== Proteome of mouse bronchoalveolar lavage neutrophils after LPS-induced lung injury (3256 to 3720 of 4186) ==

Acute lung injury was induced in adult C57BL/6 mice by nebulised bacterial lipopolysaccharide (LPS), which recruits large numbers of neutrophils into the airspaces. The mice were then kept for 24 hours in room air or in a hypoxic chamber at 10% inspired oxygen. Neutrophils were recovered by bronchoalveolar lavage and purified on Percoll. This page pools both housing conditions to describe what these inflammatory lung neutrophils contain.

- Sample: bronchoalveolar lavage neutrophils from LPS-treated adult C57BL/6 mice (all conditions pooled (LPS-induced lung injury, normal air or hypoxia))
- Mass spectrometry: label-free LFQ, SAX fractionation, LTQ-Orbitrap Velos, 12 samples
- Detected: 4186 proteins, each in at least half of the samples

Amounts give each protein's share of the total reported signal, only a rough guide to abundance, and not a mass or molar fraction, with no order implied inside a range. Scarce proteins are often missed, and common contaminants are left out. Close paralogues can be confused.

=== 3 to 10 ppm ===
- Abcf3
- Abhd12
- Abhd16a
- Abraxas1
- Acad11
- Acad8
- Adnp
- Agfg2
- Akap8
- Akap8l
- Akap9
- Aldh18a1
- Aldh1b1
- Alkbh3
- Anapc4
- Ank1
- Ankhd1
- Ankzf1
- Anpep
- Aoah
- Ap1s1
- Arb2a
- Arfgap2
- Arhgap26
- Arhgef11
- Arid2
- Arl6ip1
- Arl6ip4
- Armc6
- Arrdc1
- Atg9a
- Atp6ap2
- Atrn
- Bcas2
- Bccip
- Bcs1l
- Bphl
- Brd2
- Brpf1
- C4b
- C8g
- Ca4
- Camkk2
- Cass4
- Cbr4
- Cc2d1a
- Ccdc126
- Cd82
- Cdc23
- Cdk13
- Cdyl
- Celf1
- Cenpo
- Cenpq
- Chia
- Chmp5
- Cib1
- Clcc1
- Clpx
- Cog8
- Colgalt1
- Commd1
- Commd3
- Commd5
- Cox6b1
- Cpd
- Cpeb4
- Cryz
- Csgalnact2
- Csnk1g1
- Cstf2t
- Ctu2
- Cwc22
- Cwc27
- Cyp20a1
- Cyp2f2
- Dapk2
- Dapp1
- Daxx
- Dcaf11
- Dck
- Dctn5
- Dcxr
- Ddx41
- Dennd1b
- Dffb
- Dgka
- Dhodh
- Dhx36
- Dis3l2
- Dpp7
- Dtd2
- Dus3l
- Dusp1
- Dynlrb1
- Ear1
- Eif4e3
- Elac2
- Elmo2
- Eloa
- Emc4
- Ep400
- Epg5
- Erc1
- Ergic1
- Exosc1
- Exosc10
- Fam91a1
- Fau
- Fbxo3
- Fbxo38
- Fdxr
- Fgb
- Fn3krp
- Fnbp4
- Fndc3a
- Fuca2
- Fut8
- Galnt1
- Galnt2
- Galt
- Gar1
- Gc
- Gcfc2
- Ggct
- Ggps1
- Gna15
- Gorasp1
- Gosr1
- Gpkow
- Gramd1b
- Grn
- Gtf2i
- Gtf3c1
- Gtf3c4
- H2-Ab1
- H2-Q10
- H2ac20/Hist2h2aa1
- Haao
- Haus5
- Hccs
- Hdac10
- Hdac4
- Hikeshi
- Hint3
- Hnrnph3
- Hspa13
- Hspbp1
- Hycc1
- Ighg2c
- Il1r2
- Il4i1
- Ilkap
- Impdh1
- Inhba
- Ints2
- Ints6
- Ipo11
- Ipo13
- Irak2
- Itga4
- Itpk1
- Junb
- Kcmf1
- Kdm2a
- Khnyn
- Kif15
- Klhl18
- Ksr1
- Lcmt1
- Lemd3
- Letmd1
- Lin7c
- Lmf2
- Lmtk2
- Lztfl1
- Mafg
- Map2k5
- Map2k6
- Map3k15
- Map3k4
- Map3k7
- Med1
- Med14
- Med24
- Med25
- Med4
- Men1
- Mettl26
- Mib1
- Mios
- Mitd1
- Mlycd
- Mocs1
- Mre11
- Mrgbp
- Mtap
- Mtch1
- Mtnd5
- Mtx1
- Mup2
- Mxd1
- Naa25
- Naaa
- Ncapd3
- Ncapg2
- Ncbp2
- Ncoa3
- Ndufs5
- Necap1
- Nemf
- Nemp1
- Nfkbiz
- Npm3
- Nqo1
- Ntan1
- Olr1
- Orm1
- Ormdl3
- Otulin
- Ovca2
- Ig alpha chain C region (P01878)
- Paf1
- Pak1ip1
- Pank4
- Paxip1
- Pbdc1
- Pbx1
- Pef1
- Pex11b
- Pex14
- Pex16
- Pfdn1
- Pfdn2
- Phip
- Pigu
- Pigx
- Plbd2
- Plcb3
- Plekhg3
- Plgrkt
- Pmpcb
- Pola2
- Pold3
- Ppat
- Ppil2
- Ppp1r11
- Ppp2r2d
- Prim1
- Prim2
- Prom1
- Prpf18
- Prrc2a
- Psmg1
- Ptafr
- Ptgr3
- Ptp4a1
- Pus1
- Pus7
- Pxmp4
- Pyhin1
- UPF0415 protein C7orf25 homolog (Q91WD4)
- Rabep2
- Rabl6
- Rad23a
- Rasa1
- Rbbp6
- Reep3
- Relch
- Rfc1
- Rgl2
- Rimoc1
- Rinl
- Rint1
- Riox1
- Rnaseh2c
- Rngtt
- Rprd2
- Rps6kb2
- Rrp1b
- Rsbn1l
- Runx2
- Safb
- Scyl1
- Scyl3
- Sec11c
- Sec16a
- Septin10
- Serpinb2
- Serpinb9
- Serpinf2
- Serping1
- Setd1a
- Sf3b6
- Sh3glb2
- Siae
- Slc25a1
- Slc25a4
- Slc30a7
- Slc44a1
- Slc4a2
- Slc7a11
- Smad4
- Smarcd1
- Smc5
- Snrk
- Snrpc
- Snx10
- Sowahc
- Spen
- Spta1
- Srpk1
- Srsf11
- St3gal4
- Stambp
- Stim2
- Sting1
- Stk11
- Stk16
- Strn4
- Stx18
- Suz12
- Syap1
- Syf2
- Taf1
- Taf7
- Taok1
- Taok2
- Tapt1
- Tatdn1
- Tax1bp1
- Tbc1d10c
- Tbc1d22a
- Tbc1d23
- Tbc1d5
- Tbp/Tbpl2
- Tdp1
- Tf
- Tfeb
- Tgfb1
- Timm17b
- Tlr9
- Tm9sf1
- Tmbim6
- Tmem115
- Tmem154
- Tmem167a
- Tmub1
- Tmub2
- Tns3
- Tor3a
- Tp53bp1
- Traf3
- Trappc1
- Trappc14
- Trim56
- Tsfm
- Tspan8
- Ttc1
- Tubgcp4
- Txnrd2
- Ubash3b
- Ube2j2
- Ube3b
- Ube4b
- Ubl4a
- Ubr1
- Unc93b1
- Upf3b
- Uprt
- Uqcrb
- Usb1
- Uvrag
- Vezf1
- Vps50
- Vwa8
- Wdr76
- Wipi2
- Wwp2
- Xpo6
- Xrcc6
- Yeats4
- Ypel5
- Zbtb8os
- Zc3h13
- Zfp384
- Zfpl1
- Zfyve1
- Zmynd8
- Znf512
- Znf622

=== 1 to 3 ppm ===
- Aldh7a1
- Ap4b1
- B2m
- Brap
- Ccdc51
- Ccdc88c
- Cdk19
- Cdk6
- Csf2rb
- Dcaf5
- Dis3l
- Eif2b5
- Emc7
- Epc1
- Erlec1
- Ero1b
- F10
- Fam98a
- Fntb
- Ganc
- Golph3l
- Gopc
- Gtf3c5
- Haspin
- Ifit2
- Igf1r
- Kat7
- Klc2
- Lmf1
- Lsm3
- Mark3/Mark1
- Mdn1
- Meaf6
- Morf4l1
- Naa16
- Naxe
- Ndufs7
- Ndufv2
- Nfyc
- Nt5c3b
- Otud4
- Parp12
- Pik3r6
- Pikfyve
- Pitrm1
- Plscr3
- Pnpla8
- Ppp1r2
- Pter
- Ranbp10
- Rbm10
- Riox2
- Rogdi
- Rptor
- Sec14l1
- Sipa1l1
- Slc25a17
- Slc33a1
- Slc41a3
- Slc7a5
- Smarcal1
- Srsf10
- Tbc1d17
- Tgfbr1
- Tgtp1
- Tnfsf13b
- Ttc7b
- Uckl1
- Vps54
- Vps8
- Vrk2
- Zfand2b
- Znf800
- Zwilch